Title: GPX8, Glutathione peroxidase, Chlorocebus sabaeus

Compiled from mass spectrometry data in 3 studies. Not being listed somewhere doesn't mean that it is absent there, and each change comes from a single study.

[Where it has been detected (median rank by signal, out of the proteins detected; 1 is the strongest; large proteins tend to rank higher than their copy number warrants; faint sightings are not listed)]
COS-7 cells; #1300 of 7900 (1 study)
Vero E6 cells; #2600 of 6100 (1 study)
Vero E6 cells (Chlorocebus sabaeus with Severe acute respiratory syndrome coronavirus 2); #2600 of 5300 (2 studies, 2500 to 2600)